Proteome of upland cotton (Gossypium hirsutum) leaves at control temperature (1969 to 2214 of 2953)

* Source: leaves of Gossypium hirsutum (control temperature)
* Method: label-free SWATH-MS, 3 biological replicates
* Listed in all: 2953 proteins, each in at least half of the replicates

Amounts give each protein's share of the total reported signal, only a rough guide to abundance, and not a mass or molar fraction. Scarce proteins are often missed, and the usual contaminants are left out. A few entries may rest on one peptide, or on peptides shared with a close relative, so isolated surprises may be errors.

LOC107916575 (Stomatin-like protein 2, mitochondrial) [A0A1U8KFM9]: 22 ppm; LOC107892744 (Serine/threonine protein phosphatase 2A regulatory subunit B''beta) [A0A1U8I513]: 22 ppm; LOC107961561 (60S ribosomal protein L5 isoform X2) [A0A1U8PSA4]: 22 ppm; LOC107962627 (Uncharacterized protein At2g34160) [A0A1U8PTT8]: 22 ppm; LOC107954629 (Succinate--CoA ligase [ADP-forming] subunit beta, mitochondrial) [A0A1U8P3M3]: 22 ppm; LOC107888512 (Aspartate aminotransferase) [A0A1U8HXN2]: 22 ppm; LOC107950247 (Eukaryotic translation initiation factor 3 subunit G) [A0A1U8NR51]: 22 ppm; LOC107926488 (RNA helicase) [A0A1U8LHH4]: 22 ppm; A0A1U8IPH7: 22 ppm; LOC107922521 (Ribonuclease P protein subunit p25-like protein isoform X1) [A0A1U8L4R3]: 22 ppm; A0A1U8MLN3: 22 ppm; LOC107954190 (ABC transporter G family member 31 isoform X1) [A0A1U8P498]: 22 ppm; LOC107928005 (26S proteasome regulatory subunit RPN10) [A0A1U8LMF2]: 22 ppm; LOC107908920 (methylmalonate-semialdehyde dehydrogenase (CoA acylating)) [A0A1U8JSF7]: 22 ppm; A0A1U8M168: 22 ppm; A0A1U8I0Y8: 22 ppm.
LOC107907208 (signal peptidase I) [A0A1U8JI34]: 21 ppm; LOC107929560 (Phosphatidylserine decarboxylase proenzyme 2) [A0A1U8LTG1]: 21 ppm; LOC107905795 (PHD finger protein ALFIN-LIKE) [A0A1U8JCJ9]: 21 ppm; LOC107889553 (monodehydroascorbate reductase (NADH)) [A0A1U8HU38]: 21 ppm; LOC107949751 (phosphopyruvate hydratase) [A0A1U8NLV2]: 21 ppm; LOC107961354 (Adenylate kinase isoenzyme 6 homolog) [A0A1U8PRV4]: 21 ppm; MPK18 (Mitogen-activated protein kinase) [A0A0A7R547]: 21 ppm; LOC107897689 (Pyruvate kinase) [A0A1U8IKT3]: 21 ppm; A0A1U8PM91: 21 ppm; LOC107912887 (Conserved oligomeric Golgi complex subunit 2) [A0A1U8K2N9]: 21 ppm; LOC107916207 (ATP citrate synthase) [A0A1U8KEA5]: 21 ppm; LOC107920188 (Transmembrane emp24 domain-containing protein p24delta9) [A0A1U8KW08]: 21 ppm; LOC107936049 (Heat shock 70 kDa protein) [A0A1U8MBN0]: 21 ppm; LOC107948798 (Arogenate dehydratase) [A0A1U8NIN6]: 21 ppm; A0A1U8HTD0: 21 ppm; LOC107927085 (Sorting nexin 2A) [A0A1U8LG16]: 21 ppm.
LOC107909511 (Small heat shock protein, chloroplastic) [A0A1U8JQK9]: 21 ppm; A0A1U8P6Q7: 21 ppm; LOC107960281 (Translation initiation factor eIF2B subunit alpha) [A0A1U8PLM2]: 21 ppm; A0A1U8P7U7: 21 ppm; LOC107888631 (Aldose 1-epimerase) [A0A1U8HWG2]: 21 ppm; LOC107927140 (Heat shock protein 90-1) [A0A1U8LKC3]: 21 ppm; LOC107897815 (oxoglutarate dehydrogenase (succinyl-transferring)) [A0A1U8ISI6]: 21 ppm; LOC107897671 (Proteasome subunit alpha type) [A0A1U8IQH9]: 21 ppm; LOC107954838 (6-phosphogluconate dehydrogenase, decarboxylating) [A0A1U8P4I7]: 21 ppm; LOC107891966 (Uncharacterized GPI-anchored protein At3g06035) [A0A1U8I2D5]: 21 ppm; LOC107910233 (Uncharacterized protein LOC107910233 isoform X1) [A0A1U8JTC6]: 21 ppm; LOC107954798 (4-hydroxy-tetrahydrodipicolinate reductase) [A0A1U8P4E1]: 21 ppm; LOC107932267 (Saposin B-type domain-containing protein) [A0A1U8M2E6]: 21 ppm; LOC107911498 (Proline iminopeptidase) [A0A1U8JX09]: 21 ppm; LOC107911892 (Cytochrome P450 family protein) [A0A1U8K304]: 21 ppm; LOC107946977 (Probable ATP synthase 24 kDa subunit, mitochondrial) [A0A1U8ND91]: 21 ppm.
LOC107949021 (Protein ROH1) [A0A1U8NMP8]: 21 ppm; LOC107940452 (Flavonol synthase/flavanone 3-hydroxylase) [A0A1U8MRD1]: 21 ppm; LOC107955282 (Chloroplastic group IIB intron splicing facilitator CRS2-B, chloroplastic) [A0A1U8P5L0]: 21 ppm; LOC107904764 (Uncharacterized protein At2g38710) [A0A1U8J8T3]: 21 ppm; LOC107922793 (V-type proton ATPase subunit C) [A0A1U8L510]: 21 ppm; LOC107888517 (DNA repair RAD52-like protein 2, chloroplastic isoform X1) [A0A1U8HQ21]: 20 ppm; LOC107922651 (DNA-directed RNA polymerases I and III subunit RPAC1) [A0A1U8L0R7]: 20 ppm; LOC107893482 (Replication protein A 32 kDa subunit A isoform X2) [A0A1U8IDU9]: 20 ppm; LOC107935075 (Protein TIC110, chloroplastic) [A0A1U8MBZ4]: 20 ppm; A0A1U8NMS3: 20 ppm; LOC107951807 (Profilin) [A0A1U8NTY0]: 20 ppm; LOC107909546 (4-sulfomuconolactone hydrolase) [A0A1U8JQU7]: 20 ppm; LOC107913581 (Glutathione synthetase) [A0A1U8K9R1]: 20 ppm; LOC107910474 (Protein PIGMENT DEFECTIVE 338, chloroplastic isoform X1) [A0A1U8JYJ3]: 20 ppm; LOC107954729 (Elongation factor Ts, mitochondrial) [A0A1U8P6L5]: 20 ppm; LOC107960024 (UDP-glucose iridoid glucosyltransferase) [A0A1U8PKJ9]: 20 ppm.
LOC107914565 (Mitochondrial Rho GTPase) [A0A1U8KEA2]: 20 ppm; LOC107953552 (Protein-L-isoaspartate O-methyltransferase) [A0A1U8NZK4]: 20 ppm; LOC107949794 (Uncharacterized protein At2g39795, mitochondrial) [A0A1U8NLZ2]: 20 ppm; LOC107943099 (Nudix hydrolase 26, chloroplastic isoform X1) [A0A1U8MZU9]: 20 ppm; LOC107924369 (Uridine kinase C227.14 isoform X4) [A0A1U8L6P3]: 20 ppm; LOC107922505 (Protein disulfide-isomerase) [A4L9I3]: 20 ppm; LOC107934393 (Major pollen allergen Ole e 10) [A0A1U8M6B6]: 20 ppm; LOC107947202 (Cytochrome b5-like isoform X1) [A0A1U8NE13]: 20 ppm; A0A1U8M1B7: 20 ppm; LOC107958732 (Vacuolar protein sorting-associated protein 32 homolog 2-like) [A0A1U8PIN2]: 20 ppm; LOC107955546 (V-type proton ATPase subunit) [A0A1U8P6I6]: 20 ppm; LOC107941846 (Protein phosphatase inhibitor 2 isoform X1) [A0A1U8MZG6]: 20 ppm; LOC107955387 (Cytochrome b561 and DOMON domain-containing protein) [A0A1U8P6B1]: 20 ppm; LOC107944433 (Protein SGT1 homolog) [A0A1U8N3T4]: 20 ppm; LOC107928528 (Protein FAM136A) [A0A1U8LKY6]: 20 ppm; A0A1U8L7J3: 20 ppm.
LOC107947330 (Pyruvate kinase) [A0A1U8NHJ3]: 20 ppm; LOC107962858 (Translation machinery-associated protein 22) [A0A1U8PUS8]: 20 ppm; LOC107943081 (phenylalanine--tRNA ligase) [A0A1U8N384]: 20 ppm; A0A1U8KDF0: 19 ppm; LOC107945202 (assimilatory sulfite reductase (ferredoxin)) [A0A1U8N657]: 19 ppm; LOC107896593 (ATP citrate synthase) [A0A1U8ILM1]: 19 ppm; LOC107910679 (Prostaglandin E synthase 2) [A0A1U8JZF3]: 19 ppm; LOC107916754 (Glycine-rich protein 2) [A0A1U8KGL6]: 19 ppm; LOC107887413 (Aconitate hydratase) [A0A1U8HM66]: 19 ppm; LOC107894156 (Universal stress protein PHOS34) [A0A1U8I9H6]: 19 ppm; A0A1U8JR31: 19 ppm; A0A1U8MUY4: 19 ppm; I1T4R1 (Sucrose synthase): 19 ppm; LOC107894049 (Succinate--CoA ligase [ADP-forming] subunit alpha, mitochondrial) [A0A1U8IFW4]: 19 ppm; LOC107916823 (Protein decapping 5) [A0A1U8KLT9]: 19 ppm; LOC107913712 (Carbamoyl phosphate synthase small chain, chloroplastic) [A0A1U8KA89]: 19 ppm.
LOC107931035 (Guanine nucleotide-binding protein subunit beta-like protein) [A0A1U8LUP5]: 19 ppm; LOC107937317 (Complex III subunit II) [A0A1U8MJ88]: 19 ppm; LOC107933694 (Invertase inhibitor) [A0A1U8M3T2]: 19 ppm; LOC107901340 (Heparanase-like protein 3 isoform X1) [A0A1U8J3J8]: 19 ppm; LOC107953541 (LOW QUALITY PROTEIN: FKBP12-interacting protein of 37 kDa) [A0A1U8NZS1]: 19 ppm; LOC107958294 (Large ribosomal subunit protein uL4m) [A0A1U8PH21]: 19 ppm; LOC107959914 (arsenate reductase (glutathione/glutaredoxin)) [A0A1U8PK53]: 19 ppm; LOC107957249 (Remorin) [A0A1U8PAI2]: 19 ppm; LOC107924650 (DNA replication licensing factor MCM7) [A0A1U8LBB4]: 19 ppm; LOC107959271 (Biogenesis of lysosome-related organelles complex 1 subunit 7) [A0A1U8PHS3]: 19 ppm; LOC107913134 (Salicylic acid-binding protein 2) [A0A1U8K7Z8]: 19 ppm; LOC107912719 (Ultraviolet-B receptor UVR8) [A0A1U8K207]: 19 ppm; LOC107924079 (Hsp70-Hsp90 organizing protein 3) [A0A1U8L5G3]: 19 ppm; LOC107961795 (3-oxoacyl-[acyl-carrier-protein] synthase I, chloroplastic) [A0A1U8PQJ4]: 19 ppm; LOC107933094 (Enoyl-CoA delta isomerase 2, peroxisomal) [A0A1U8M5C0]: 19 ppm; LOC107898797 (Probable beta-D-xylosidase 5) [A0A1U8INX8]: 19 ppm.
LOC107935042 (CBS domain-containing protein CBSX2, chloroplastic) [A0A1U8M8A8]: 19 ppm; LOC107950467 (PLAT domain-containing protein 3) [A0A1U8NRV8]: 19 ppm; LOC107933236 (Probable acyl-CoA dehydrogenase IBR3 isoform X1) [A0A1U8M267]: 19 ppm; LOC107953877 (NADH dehydrogenase [ubiquinone] iron-sulfur protein 7, mitochondrial) [A0A1U8P0R4]: 19 ppm; LOC107928977 (Serine/threonine-protein phosphatase) [A0A1U8LRF4]: 19 ppm; LOC107933632 (Polygalacturonase) [A0A1U8M772]: 19 ppm; LOC107933484 (Conserved oligomeric Golgi complex subunit 7) [A0A1U8M318]: 19 ppm; LOC107927784 (dihydroxy-acid dehydratase) [A0A1U8LIG4]: 19 ppm; UGP1 (UTP--glucose-1-phosphate uridylyltransferase) [D2D2Z0]: 19 ppm; LOC107950523 (Probable pectin methylesterase CGR2) [A0A1U8NPG4]: 19 ppm; A0A1U8I0U0: 19 ppm; LOC107930439 (EH domain-containing protein 2 isoform X2) [A0A1U8LWG9]: 19 ppm; LOC107950772 (RNA polymerase II transcriptional coactivator KELP) [A0A1U8NTD0]: 19 ppm; LOC107919807 (RRM domain-containing protein) [A0A1U8KUI0]: 19 ppm; LOC107959976 (UBX domain-containing protein) [A0A1U8PKE8]: 19 ppm; LOC107924466 (Mitochondrial adenine nucleotide transporter ADNT1) [A0A1U8L746]: 19 ppm.
LOC107909673 (protein-serine/threonine phosphatase) [A0A1U8JXL2]: 19 ppm; A0A1U8IYL7: 18 ppm; LOC107915278 (Calvin cycle protein CP12-3, chloroplastic) [A0A1U8KG48]: 18 ppm; LOC107917792 (Polyubiquitin) [A0A1U8KJH0]: 18 ppm; LOC107950155 (3-ketoacyl-CoA reductase 1) [Q0VH88]: 18 ppm; LOC107898491 (Succinate dehydrogenase [ubiquinone] iron-sulfur subunit, mitochondrial) [A0A1U8IU50]: 18 ppm; LOC107948426 (DNA polymerase delta small subunit) [A0A1U8NHA2]: 18 ppm; LOC107922178 (non-reducing end alpha-L-arabinofuranosidase) [A0A1U8KYP6]: 18 ppm; LOC107949056 (phosphoribosylaminoimidazole carboxylase) [A0A1U8NKA2]: 18 ppm; LOC107949182 (plant cystathionine gamma-synthase) [A0A1U8NKM9]: 18 ppm; LOC107924095 (Secretory carrier-associated membrane protein) [A0A1U8L5H3]: 18 ppm; LOC107938005 (methylcrotonoyl-CoA carboxylase) [A0A1U8MI87]: 18 ppm; LOC107957456 (60S ribosomal protein L10) [A0A1U8PB96]: 18 ppm; LOC107913202 (Phosphoglycerate mutase-like protein 4 isoform X4) [A0A1U8K985]: 18 ppm; LOC107928135 (Momilactone A synthase) [A0A1U8LJM2]: 18 ppm; LOC107893318 (AP complex subunit sigma) [A0A1U8I6A2]: 18 ppm.
LOC107886728 (Ubiquitin thioesterase) [A0A1U8HSE4]: 18 ppm; LOC107916832 (PSME3-interacting protein) [A0A1U8KL33]: 18 ppm; LOC107949225 (AT-rich interactive domain-containing protein 6 isoform X2) [A0A1U8NND4]: 18 ppm; LOC107926742 (RNA-binding protein 42) [A0A1U8LEZ7]: 18 ppm; LOC107931242 (FAD synthase) [A0A1U8LYT9]: 18 ppm; LOC107955504 (Vesicle transport v-SNARE 13-like) [A0A1U8P916]: 18 ppm; LOC107945199 (Ras-related protein RABD1) [A0A1U8N9K1]: 18 ppm; LOC107941271 (SNU114 homolog) [A0A1U8MU14]: 18 ppm; LOC107945917 (Protein SLOW GREEN 1, chloroplastic) [A0A1U8N8X7]: 18 ppm; LOC107913586 (26S proteasome regulatory subunit 4 homolog B) [A0A1U8KAP7]: 18 ppm; A0A1U8LQM3: 18 ppm; LOC107949134 (Copper-transporting ATPase PAA1, chloroplastic) [A0A1U8NJT8]: 18 ppm; LOC107897277 (Signal recognition particle 54 kDa protein) [A0A1U8IJ78]: 18 ppm; LOC107924744 (tRNA (Guanosine(18)-2'-O)-methyltransferase isoform X2) [A0A1U8LBR5]: 18 ppm; LOC107955141 (Uncharacterized protein At2g39795, mitochondrial) [A0A1U8P560]: 18 ppm; D2D331 (Starch synthase, chloroplastic/amyloplastic): 18 ppm.
LOC107942029 (50S ribosomal protein L25) [A0A1U8MWE0]: 18 ppm; A0A1U8L8P2: 18 ppm; LOC107909395 (Protein AE7-like 1) [A0A1U8JQ32]: 18 ppm; LOC107937302 (5-methyltetrahydropteroyltriglutamate--homocysteine S-methyltransferase) [A0A1U8MJA7]: 18 ppm; LOC107912571 (60S ribosomal protein L13a-4) [A0A1U8K5Q0]: 18 ppm; LOC107922162 (Aspartic proteinase-like) [A0A1U8KYP8]: 18 ppm; LOC107950321 (Eukaryotic translation initiation factor 3 subunit G) [A0A1U8NRD0]: 17 ppm; LOC107931298 (FAM10 family protein At4g22670 isoform X2) [A0A1U8LZ15]: 17 ppm; LOC107925085 (Vacuolar protein sorting-associated protein 54, chloroplastic) [A0A1U8LCM9]: 17 ppm; LOC107945657 (acetyl-CoA carboxytransferase) [A0A1U8N7Z9]: 17 ppm; LOC107908472 (60S ribosomal protein L13a-4) [A0A1U8JS80]: 17 ppm; LOC107893304 (Uncharacterized protein LOC107893304) [A0A1U8I6C2]: 17 ppm; LOC107927581 (DNA gyrase subunit A, chloroplastic/mitochondrial) [A0A1U8LLU7]: 17 ppm; LOC107899649 (V-type proton ATPase subunit G) [A0A1U8IX01]: 17 ppm; LOC107936241 (Malate dehydrogenase) [A0A1U8MFT2]: 17 ppm; LOC107893941 (Zinc finger matrin-type protein 2) [A0A1U8I8N9]: 17 ppm.
LOC107953094 (Uncharacterized protein) [A0A1U8NY47]: 17 ppm; LOC107935333 (Uncharacterized protein At2g39795, mitochondrial) [A0A1U8MCV8]: 17 ppm; A0A1U8LJS5: 17 ppm; LOC107959036 (protein disulfide-isomerase) [A0A1U8PH00]: 17 ppm; LOC107889515 (Protein QUIRKY-like) [A0A1U8HZS4]: 17 ppm; LOC107901644 (protein-serine/threonine phosphatase) [A0A1U8IYJ6]: 17 ppm; LOC107953195 (Histone H2A) [A0A1U8P0Q5]: 17 ppm; LOC107889132 (MAR-binding filament-like protein 1-1 isoform X1) [A0A1U8HYB4]: 17 ppm; LOC107954750 (indole-3-glycerol-phosphate synthase) [A0A1U8P482]: 17 ppm; LOC107941017 (ESCRT-related protein CHMP1B) [A0A1U8MT37]: 17 ppm; LOC107926569 (Proteasome subunit beta) [A0A1U8LEC4]: 17 ppm; LOC107928581 (Preprotein translocase subunit SECE1) [A0A1U8LPD8]: 17 ppm; LOC107948862 (Mitochondrial uncoupling protein 1) [A0A1U8NJI8]: 17 ppm; A0A1U8NCB0: 17 ppm; LOC107948835 (Uncharacterized protein At5g64816) [A0A1U8NIX7]: 17 ppm; LOC107924203 (Cytochrome b5) [A0A1U8L5Y9]: 17 ppm.
LOC107923952 (Actin-related protein 2/3 complex subunit 5) [A0A1U8L936]: 17 ppm; A0A1U8LDN3: 17 ppm; LOC107891536 (RuvB-like helicase) [A0A1U8I0U7]: 17 ppm; LOC107915986 (Uncharacterized protein At1g28695) [A0A1U8KDR8]: 17 ppm; LOC107933567 (Tobamovirus multiplication protein 2A) [A0A1U8M3C2]: 17 ppm; LOC107904866 (SH3 domain-containing protein 1) [A0A1U8JDU3]: 17 ppm; LOC107913777 (Urease accessory protein G) [A0A1U8K5W6]: 17 ppm; LOC107923812 (Myosin-11 isoform X1) [A0A1U8L8G6]: 17 ppm; LOC107962385 (Acetyl-coenzyme A synthetase) [A0A1U8PVD1]: 17 ppm; A0A1U8MXG3: 17 ppm; LOC107927622 (glutathione transferase) [A0A1U8LM13]: 17 ppm; LOC107958964 (ER membrane protein complex subunit 4) [A0A1U8PGU3]: 17 ppm; LOC107899584 (Gamma-interferon-responsive lysosomal thiol protein) [A0A1U8IRW0]: 17 ppm; A0A1U8P7W8: 17 ppm; LOC107956470 (Methyltransferase) [A0A1U8PBH5]: 17 ppm; LOC107904591 (Aldehyde oxidase GLOX) [A0A1U8J833]: 17 ppm.
cox2 (Cytochrome c oxidase subunit 2) [M1G317]: 17 ppm; LOC107889729 (Protein MODIFIER OF SNC1 11) [A0A1U8I0M4]: 17 ppm; LOC107892005 (UDP-arabinopyranose mutase) [A0A1U8I2J6]: 17 ppm; LOC107899369 (Transmembrane 9 superfamily member) [A0A1U8IVX9]: 16 ppm; LOC107941996 (leucine--tRNA ligase) [A0A1U8MZX1]: 16 ppm; LOC107906513 (Pyridoxal 5'-phosphate synthase-like subunit PDX1.2) [A0A1U8JFC5]: 16 ppm; LOC107893796 (Acyl-coenzyme A oxidase 4, peroxisomal) [A0A1U8I864]: 16 ppm; LOC107920340 (Sulfurtransferase) [A0A1U8KXH6]: 16 ppm; LOC107906582 (Ras-related protein Rab11C) [A0A1U8JKA8]: 16 ppm; LOC107903322 (non-specific serine/threonine protein kinase) [A0A1U8J3D3]: 16 ppm; LOC107911250 (Mitochondrial phosphate carrier protein 3, mitochondrial) [A0A1U8JWF8]: 16 ppm; LOC107930299 (Tropinone reductase-like 3) [A0A1U8LS75]: 16 ppm; LOC107958786 (12-oxophytodienoate reductase 3) [A0A1U8PG14]: 16 ppm; A0A1U8K0C8: 16 ppm; A0A1U8LDG1: 16 ppm; LOC107954763 (14-3-3-like protein GF14 psi) [A0A1U8P3X2]: 16 ppm.
LOC107951345 (Biotin carboxylase) [A0A1U8NV36]: 16 ppm; LOC107914484 (Alcohol dehydrogenase 1B) [A0A1U8K8S4]: 16 ppm; LOC107933996 (Transmembrane 9 superfamily member) [A0A1U8M4W0]: 16 ppm; LOC107891263 (CDK5RAP3-like protein isoform X2) [A0A1U8I6X7]: 16 ppm; LOC107929064 (Pectinesterase inhibitor domain-containing protein) [A0A1U8LMR3]: 16 ppm; LOC107893744 (Plant/F25P12-18 protein) [A0A1U8IDB5]: 16 ppm; LOC107926331 (Activator of Hsp90 ATPase AHSA1-like N-terminal domain-containing protein) [A0A1U8LHK4]: 16 ppm; LOC107925006 (NADH:ubiquinone reductase (non-electrogenic)) [A0A1U8LD20]: 16 ppm; GhPIP2;4 (Aquaporin PIP24) [D8FSK3]: 16 ppm; LOC107920180 (Phospho-2-dehydro-3-deoxyheptonate aldolase) [A0A1U8KRX8]: 16 ppm; LOC107951304 (NifU-like protein 1, chloroplastic) [A0A1U8NUY2]: 16 ppm; LOC107929141 (Uncharacterized protein) [A0A1U8LN07]: 16 ppm; LOC107886195 (Ras-related protein RABE1c) [A0A1U8HQH7]: 16 ppm; NiR (Ferredoxin--nitrite reductase, chloroplastic) [F1A8F0]: 16 ppm; LOC107929851 (17.1 kDa class II heat shock protein) [A0A1U8LTX0]: 16 ppm; LOC107924422 (Glucose-1-phosphate adenylyltransferase) [B6RQ84]: 16 ppm.
LOC107892821 (glucan endo-1,3-beta-D-glucosidase) [A0A1U8IAQ8]: 16 ppm; LOC107929365 (Uncharacterized protein isoform X2) [A0A1U8LSR0]: 16 ppm; LOC107894021 (Pyruvate kinase) [A0A1U8IEF1]: 16 ppm; LOC107903807 (Fructose-bisphosphate aldolase) [A0A1U8JB55]: 16 ppm; A0A1U8N052: 16 ppm; LOC107886254 (DNA-directed RNA polymerases II and IV subunit 5A-like) [A0A1U8HHN8]: 16 ppm.